Title: Chlorocebus sabaeus TRAF2 (TNF receptor-associated factor) [A0A0D9RU69]

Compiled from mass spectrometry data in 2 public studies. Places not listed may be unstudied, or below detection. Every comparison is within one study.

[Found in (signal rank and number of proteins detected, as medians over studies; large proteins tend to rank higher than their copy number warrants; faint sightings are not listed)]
Vero E6 cells (Chlorocebus sabaeus with Severe acute respiratory syndrome coronavirus 2)  #2300 of 6100 (1 study)
Vero E6 cells  #2300 of 6100 (1 study)
COS-7 cells  #5200 of 7900 (1 study)